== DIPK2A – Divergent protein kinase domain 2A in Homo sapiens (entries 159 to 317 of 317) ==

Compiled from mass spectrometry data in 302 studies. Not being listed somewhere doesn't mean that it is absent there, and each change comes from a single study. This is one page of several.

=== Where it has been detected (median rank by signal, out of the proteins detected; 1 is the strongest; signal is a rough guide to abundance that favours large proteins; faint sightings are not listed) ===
- A549-hACE2 cells (Homo sapiens with Severe acute respiratory syndrome coronavirus 2)	rank 4300 of 6700 (1 study)
- A549-hACE2 cells	rank 4400 of 6700 (1 study)
- breast tumor	rank 4400 of 6700 (1 study)
- HUVEC	rank 5100 of 8900 (2 studies, 4400 to 5800)
- iPSC-derived endothelial cells	rank 4400 of 6700 (1 study)
- SW480 cells	rank 4900 of 8000 (2 studies, 3800 to 5900)
- lymphoma cell lines	rank 5200 of 9100 (1 study)
- HEK293T cells	rank 4600 of 7200 (9 studies, middle half 3400 to 4700)
- iPSC-derived retinal pigment epithelium	rank 4700 of 7600 (1 study)
- hESC-derived organoids	rank 4700 of 7200 (1 study)
- T-REx-293 cells	rank 5200 of 8900 (1 study)
- A549 cells	rank 4800 of 7500 (9 studies, middle half 3900 to 5700)
- OCI-Ly1 cells	rank 5000 of 7900 (1 study)
- U2OS cells	rank 5000 of 8000 (3 studies, 4500 to 6000)
- lung	rank 5600 of 9800 (2 studies, 4800 to 6300)
- liver endothelial cells	rank 5200 of 8400 (1 study)
- SNU-423 cells	rank 4600 of 6600 (1 study)
- MCF7 and T47D cells	rank 4900 of 7400 (1 study)
- MDA-MB-231 cells	rank 5100 of 7900 (2 studies, 4300 to 5800)
- dermal fibroblasts	rank 4800 of 7100 (2 studies, 3900 to 5700)
- A549 cells (Homo sapiens with Influenza A virus)	rank 5400 of 8800 (2 studies, 5000 to 5800)
- MDA-MB-468 cells	rank 6000 of 11000 (1 study)
- osteosarcoma cells	rank 4900 of 7100 (1 study)
- Huh7 cells (Homo sapiens with Severe acute respiratory syndrome coronavirus 2)	rank 5000 of 7600 (1 study)
- cholangiocytes	rank 5000 of 7500 (1 study)
- 1BR3-hTERT cells	rank 5000 of 7400 (1 study)
- HCT116 cells	rank 5500 of 9000 (3 studies, 3700 to 6200)
- OV81.2 cells	rank 5000 of 7200 (1 study)
- blood outgrowth endothelial cells	rank 5400 of 8300 (1 study)
- LP-1 cells	rank 5400 of 8100 (1 study)
- U-87 MG cells	rank 5400 of 7900 (2 studies, 5100 to 5600)
- trophectoderm-like cells	rank 5600 of 8600 (1 study)
- HT-29 cells	rank 5200 of 7500 (3 studies, 4000 to 5900)
- OPM-2 cells	rank 5500 of 8100 (1 study)
- MCF10A cells	rank 5600 of 8400 (2 studies, 4800 to 6400)
- NCI-H929 cells	rank 5600 of 8500 (1 study)
- hTERT RPE-1 cells	rank 5400 of 7800 (2 studies, 5000 to 5900)
- A375 cells	rank 5500 of 8000 (3 studies, 2700 to 6200)
- cultured cancer cells	rank 5600 of 8300 (1 study)
- BT-20 cells	rank 5600 of 8100 (1 study)
- endothelial colony forming cells	rank 5700 of 8300 (1 study)
- JJN-3 cells	rank 5800 of 8400 (1 study)

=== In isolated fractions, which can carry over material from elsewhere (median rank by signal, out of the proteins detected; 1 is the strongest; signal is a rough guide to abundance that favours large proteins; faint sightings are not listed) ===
- myoblasts, membranes	rank 260 of 3000 (1 study)
- T24 cells, extracellular matrix	rank 200 of 880 (1 study)
- HEK293T cells, extracellular vesicles	rank 460 of 2500 (1 study)
- NLF cells, plasma membrane	rank 630 of 4300 (1 study)
- ARPE-19 cells, early endosomes	rank 530 of 2600 (1 study)
- A549 cells, early endosomes (Homo sapiens with Influenza A virus)	rank 920 of 7400 (1 study)
- NB-EBC1 cells, plasma membrane	rank 1100 of 5000 (1 study)
- SK-N-BE(2)-C cells, plasma membrane	rank 1400 of 4900 (1 study)

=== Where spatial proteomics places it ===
- golgi apparatus	Flp-In 293 cells, HEK293 cells, THP-1 cells
- Golgi apparatus	MRC-5 cells, U2OS cells, THP-1 cells

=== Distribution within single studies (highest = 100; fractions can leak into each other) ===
- HCC1569 cells 100, HCC1187 cells 72, HCC70 cells 48, MCF7 cells 45, down to SK-BR-3 cells 31
- HCC1599 cells 100, HCC2157 cells 48, MDA-MB-468 cells 45, MDA-MB-453 cells 44, down to MDA-MB-231 cells 40
- induced pluripotent stem cells 100, embryoid bodies 95, foreskin fibroblasts 54
- TANOUE cells 100, PEER cells 73, NALM-6 cells 72, Kasumi-2 cells 68, down to KARPAS-45 cells 29
- KYSE-270 cells 100, SU.86.86 cells 54, COR-L24 cells 27, TT cells 22
- Hep3B cells 100, HuH-6 cells 96, Huh7 cells 94, PLC/PRF/5 cells 83, down to PH5CH hepatocytes 7
- MCF7 cells 100, NCI-H2030 cells 23, LPS141 cells 23, A431 cells 22, down to K562 cells 10
- Hep3B cells 100, Huh-6 cells 96, Huh7 cells 95, PLC/PRF/5 cells 83, down to PH5CH cells 7
- NOMO-1 cells 100, MOLM-16 cells 32, K562 cells 26
- fractions of HEK293T cells: SEC61b-positive ER membrane vesicles 100, microsomes 27, whole 11
- fractions of MDA-MB-231 cells: motile vesicles 100, large extracellular vesicles 43, blebbisomes 37, small extracellular vesicles 25

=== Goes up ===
- long-term zinc treatment vs untreated — human 22Rv1 prostate cancer cells — 2.3× (n=3)
- 22Rv1 prostate cancer cells vs benign RWPE-1 cells, both in MEM — human 22Rv1 prostate cancer cells vs human RWPE-1 benign prostate epithelial cells — 1.8× (n=3)
- CR-1-31-B (10 nM, 36 h) vs DMSO — human A375 melanoma cells — 1.6× (n=4)
- triple-negative breast tumor vs matched adjacent non-tumor tissue — surgically resected breast tissue from patients with triple-negative breast cancer — 1.6× (n=9)
- day 120 vs day 0 of differentiation — human cerebral organoids derived from stem cells — 1.6× (n=4)
- colon tumour vs non-tumour mucosa — extracellular vesicles isolated from the interstitium of human colon tissue — 2.1× (n=10)
- 1% O2 vs 20% O2 for 7 days — primary human coronary artery endothelial cells cultured for 7 days — 1.7× (n=5)
- 60 days of differentiation vs undifferentiated stem cells — human neocortex-derived neuroepithelial stem cell cultures — 1.6× (n=3)
- 5 µM FRB44 vs untreated — patient-derived GNS166 glioma stem cells cultured as adherent neural stem cell cultures — 1.9× (n=4)
- 5 µM FRB56 vs untreated — patient-derived GNS166 glioma stem cells cultured as adherent neural stem cell cultures — 1.7× (n=4)
- 14 days on 2D polystyrene vs day 0 — CD34-positive hematopoietic stem cells from mobilized peripheral blood of healthy donors, expanded in vitro — 2.9× (n=4)
- 14 days on 3D PDMS scaffolds vs day 0 — CD34-positive hematopoietic stem cells from mobilized peripheral blood of healthy donors, expanded in vitro — 3× (n=4)
- MVA infection with cytosine arabinoside (18 h) vs mock-infected — human HFFF-TERT telomerase-immortalised foreskin fibroblasts — 1.5× (n=2)
- RSL3 vs vehicle (DMSO) — human HT-1080 fibrosarcoma cells — 1.4× (n=3)
- 25 µM mitragynine (24 h) vs DMSO vehicle — human HT-29 colorectal adenocarcinoma cells — 1.6× (n=5)
- 50 µM mitragynine (24 h) vs DMSO vehicle — human HT-29 colorectal adenocarcinoma cells — 2.3× (n=5)
- Inflachromene (5 days) vs untreated — proliferative early-passage human IMR90 lung fibroblasts — 2.2× (n=3)
- day 17 of differentiation vs day 0 — human induced pluripotent stem cells differentiated into keratinocytes in culture — 3.3× (n=5)
- day 4 of differentiation vs day 0 iPSCs — human Ff-I01 iPSCs differentiated into hepatocyte-like cells in 2D culture — 2.3× (n=2)
- day 7 of differentiation vs day 0 iPSCs — human Ff-I01 iPSCs differentiated into hepatocyte-like cells in 2D culture — 2.9× (n=3)
- day 9 of differentiation vs day 0 iPSCs — human Ff-I01 iPSCs differentiated into hepatocyte-like cells in 2D culture — 2× (n=3)
- day 11 of differentiation vs day 0 iPSCs — human Ff-I01 iPSCs differentiated into hepatocyte-like cells in 2D culture — 1.9× (n=3); this study has 3 more such comparisons
- ATP6V1E1 knockdown vs non-targeting control — lysosomes isolated by Lyso-IP from human K562 CRISPRi cells (total lysosomal extract) — 1.9× (n=3)
- imatinib-resistant ImR vs parental K562, both drug-free — human K562 chronic myeloid leukemia cells and their imatinib-resistant derivative ImR — 1.4× (n=4)
- differentiation day 2 (48 h) vs proliferating myoblasts (day -1) — immortalized human KM155C25 skeletal muscle satellite cells — 1.3× (n=3)
- differentiation day 3 (72 h) vs proliferating myoblasts (day -1) — immortalized human KM155C25 skeletal muscle satellite cells — 1.4× (n=3)
- LNCaP prostate cancer cells vs benign RWPE-1 cells, both in MEM — human LNCaP prostate cancer cells vs human RWPE-1 benign prostate epithelial cells — 1.6× (n=3)
- 10 nM R1881 vs ethanol vehicle — human LNCaP cells grown in charcoal-stripped serum medium — 3.5× (n=3)
- compound T (48 h) vs DMSO — human LNCaP cells — 1.6× (n=3)
- squamous cell carcinoma vs adenocarcinoma — early-stage non-small cell lung cancer tumours — 1.8× (n=32)
- doxycycline-induced expanded PABPN1 (Ala16) vs vehicle — cytosolic fraction of human MB135 myoblasts with inducible PABPN1 Ala16 — 2× (n=3)
- PMA vs untreated — human MO3.13 oligodendroglial cell line — 2× (n=3)
- day 3 vs day 0 of neuronal induction, 2D culture — human ReNcell neural stem cells differentiated into neurons — 2.1× (n=2)
- day 8 vs day 0 of neuronal induction, 2D culture — human ReNcell neural stem cells differentiated into neurons — 1.5× (n=2)
- day 3 vs day 0 of neuronal induction, 3D culture — human ReNcell neural stem cells differentiated into neurons — 2.1× (n=2)
- day 8 vs day 0 of neuronal induction, 3D culture — human ReNcell neural stem cells differentiated into neurons — 2.6× (n=2)
- day 18 vs day 0 of neuronal induction, 3D culture — human ReNcell neural stem cells differentiated into neurons — 3.2× (n=2)
- MVA infection (12 h) vs mock-infected (12 h) — PMA-differentiated human THP-1 macrophages — 1.6× (n=2)
- MVA infection with cytosine arabinoside (12 h) vs mock-infected (12 h) — PMA-differentiated human THP-1 macrophages — 1.6× (n=2)
- 2% DMSO vs N2B27 medium without DMSO — human naive pluripotent stem cells differentiated in 2D culture toward trophectoderm — 1.6×

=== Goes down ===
- term vs second trimester gestation — extracellular vesicles isolated from human amniotic fluid — 1.6× (n=6)
- embryoid body differentiation vs undifferentiated stem cells — embryoid bodies differentiated from human H9 embryonic stem cells vs human H9 embryonic stem cells — 1.3× (n=3)
- embryoid body differentiation vs undifferentiated stem cells — embryoid bodies differentiated from human HS980 embryonic stem cells vs human HS980 embryonic stem cells — 1.4× (n=3)
- auxin-induced UPF1 depletion (24 h) vs DMSO — human HCT116 cells with auxin-inducible degron-tagged UPF1 — 1.5× (n=4)
- MG132 vs untreated, in wild type — mitochondria isolated from human HEK293 cells — 1.6× (n=3)
- TSPAN2 overexpression vs CD63 overexpression — extracellular vesicles from human HEK-293T cells — 1.7× (n=3)
- PNPLA3-I148M vs wild-type PNPLA3 — human Hep3B hepatoma cells with endogenous PNPLA3 (HiBiT-tagged) — 1.4× (n=8)
- PNPLA3-I148M vs wild-type PNPLA3, both treated with oleic acid for 16 h — human Hep3B hepatoma cells with endogenous PNPLA3 (HiBiT-tagged) — 1.5× (n=8)
- PSTK knockout vs wild type — human HT-1080 cells — 2.3× (n=5)
- replicative senescent vs proliferative — NP-40-insoluble fraction of human IMR90 lung fibroblasts — 1.5× (n=4)
- replicative senescent vs proliferative — total lysate of human IMR90 lung fibroblasts — 1.5× (n=4)
- replicative senescence vs proliferative cells — human IMR90 lung fibroblasts — 1.5× (n=4)
- Ngn2-induced neurons (18 days) vs hiPSCs — human hiPSC-derived Ngn2-induced neurons vs human hiPSCs — 2.5× (n=2)
- day 2 vs day 0 of neuronal differentiation — H9 human embryonic stem cells differentiating into induced neurons by NGN2 induction — 1.3× (n=2)
- day 8 vs day 0 of neuronal differentiation — H9 human embryonic stem cells differentiating into induced neurons by NGN2 induction — 1.8× (n=2)
- day 10 vs day 0 of neuronal differentiation — H9 human embryonic stem cells differentiating into induced neurons by NGN2 induction — 2× (n=2)
- day 12 vs day 0 of neuronal differentiation — H9 human embryonic stem cells differentiating into induced neurons by NGN2 induction — 2.3× (n=2)
- day 3 of neuronal differentiation vs undifferentiated iPSCs — human KOLF2.1J iPSCs differentiated into neurons in culture — 1.8× (n=5)
- day 21 of neuronal differentiation vs undifferentiated iPSCs — human KOLF2.1J iPSCs differentiated into neurons in culture — 2.6× (n=5)
- erdafitinib-resistant vs parental — human JMSU1 bladder cancer cells — 2.4× (n=3)
- CDS2 knockout vs control sgRNA — human K562 leukemia cells — 2× (n=4)
- hepatocellular carcinoma vs intrahepatic cholangiocarcinoma on normal liver — fresh-frozen tumour tissue from patients with liver or bile duct cancers — 2.8× (n=6)
- MALAT1 knockdown vs negative control — human LM3 hepatocellular carcinoma cells — quantified only in control (n=3)
- long-term estrogen-deprived (LTED) vs parental, both serum-starved and unstimulated — human MCF7 breast cancer cells — 1.5× (n=3)
- DOT1L inhibitor plus EZH2 inhibitor vs DMSO — human OCI-Ly8 diffuse large B cell lymphoma cells — 1.8× (n=4)
- 12 h after enzymatic dissociation vs undissociated monolayer — human induced pluripotent stem cell-derived retinal pigment epithelium monolayers — 1.6× (n=3)
- 48 h after enzymatic dissociation vs undissociated monolayer — human induced pluripotent stem cell-derived retinal pigment epithelium monolayers — 1.6× (n=3)
- 10 µM TBBPA vs DMSO (8 days) — in vitro differentiated human SGBS adipocytes — 1.9× (n=4)
- acidic pH 6.4 vs pH 7.4, both in hypoxia — human SW1222 colorectal cancer cells — 1.5× (n=3)
- temozolomide for 10 days vs untreated — human U251 glioblastoma cells under continuous temozolomide treatment — 2.9× (n=5)
- TBXT-inhibiting DARPin D4 vs control DARPin E3_5, both with non-targeting sgRNA — human UM-Chor1 chordoma cells expressing Cas9 — 1.7× (n=3)

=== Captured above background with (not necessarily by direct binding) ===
- FLAG-AK2 pull-down vs empty vector pull-down, both SDA crosslinked in cells — anti-FLAG pull-downs from human 293 cells transfected with FLAG-AK2 vs anti-FLAG pull-downs from human 293 cells transfected with empty vector — 5.3× (n=3)
- RP11-433J24.5 microprotein pull-down vs FLAG control — anti-FLAG pull-downs from human cells expressing FLAG-tagged constructs — 17× (n=3)
- wild-type GCase pull-down vs empty vector control — anti-FLAG pull-downs from human Flp-In T-REx HEK293 cells inducibly expressing V5-FLAG-tagged GCase or empty vector — 7.3× (n=2)
- E326K GCase pull-down vs empty vector control — anti-FLAG pull-downs from human Flp-In T-REx HEK293 cells inducibly expressing V5-FLAG-tagged GCase or empty vector — 7.1× (n=2)
- L444P GCase pull-down vs empty vector control — anti-FLAG pull-downs from human Flp-In T-REx HEK293 cells inducibly expressing V5-FLAG-tagged GCase or empty vector — 7.4× (n=2)
- SLC4A2 pull-down vs GFP alone — StrepTactin pull-downs from doxycycline-induced human HEK 293 cells overexpressing a Strep-HA-tagged bait — quantified only in SLC4A2 (n=2)
- SLC4A4 pull-down vs GFP alone — StrepTactin pull-downs from doxycycline-induced human HEK 293 cells overexpressing a Strep-HA-tagged bait — quantified only in SLC4A4 (n=2)
- TMEM192-3xHA vs TMEM192-2xFLAG IP, in TECPR2 mutant cells — lysosome immunoprecipitations from human 293T cells expressing tagged TMEM192 — 7.3× (n=4)
- GPER1-APEX2 proximity labelling vs APEX2-NES control — streptavidin pull-downs of biotinylated proteins from human HEK293T cells transiently expressing APEX2 fusion proteins — 42× (n=3)
- GPER1-APEX2 with estradiol vs APEX2-NES control — streptavidin pull-downs of biotinylated proteins from human HEK293T cells transiently expressing APEX2 fusion proteins — 82× (n=3)
- Af1521 beads vs empty beads, with wild-type PARP14 expressed — Af1521 macrodomain pull-downs from human HEK293T cells expressing YFP-PARP14 vs empty control-bead pull-downs from human HEK293T cells expressing YFP-PARP14 — quantified only in WT Af1521 (n=5, technical repeats)
- PLD3-FLAG pull-down vs untagged PLD3 control — anti-FLAG pull-downs from human HEK293T cells co-expressing PLD3 and FICD — quantified only in PLD3-FLAG bait (n=3)
- EMC1-myc (Bpa variants) pull-down vs empty vector control — anti-myc pull-downs from human HEK293T cells — 8.4× (n=4)
- anti-ER pull-down vs rabbit IgG, both DMSO-treated — RIME pull-downs from human MCF7 cells — quantified only in ER DMSO (n=4)
- anti-ER pull-down vs rabbit IgG, both Nutlin-treated — RIME pull-downs from human MCF7 cells — quantified only in ER Nutlin (n=4)

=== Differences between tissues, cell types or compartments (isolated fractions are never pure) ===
- late vs early endosomes, infected without amphotericin B — Homo sapiens A549 cells — 3.2× lower (n=3)
- blood outgrowth endothelial cells vs umbilical vein endothelial cells, both untreated — Homo sapiens — 1.8× lower (n=3)
- nucleus vs cytosol, resting cells — Homo sapiens CD4+ T cells — 2.2× higher (n=3)
- membrane/organelle fraction vs cytosol, resting cells — Homo sapiens CD4+ T cells — 2.6× higher (n=3)
- fibroblasts vs iPSCs — Homo sapiens — 1.8× lower (n=3)
- immortalized HCMEC/D3 cells vs primary HBMVEC — Homo sapiens — 2.9× lower (n=3)
- HepG2 cells vs PH5CH hepatocytes — Homo sapiens — 8.3× higher (n=3)
- hiPS cells vs HEK293 cells, both carrying inducible KRAB-dCas9 — Homo sapiens — 4.2× higher (n=3)
- MoVes vs small EVs — extracellular vesicles from human MDA-MB-231 breast cancer cells — 4.1× higher (n=3)
- RKO cells vs iPSCs — Homo sapiens — 3.1× lower (n=3)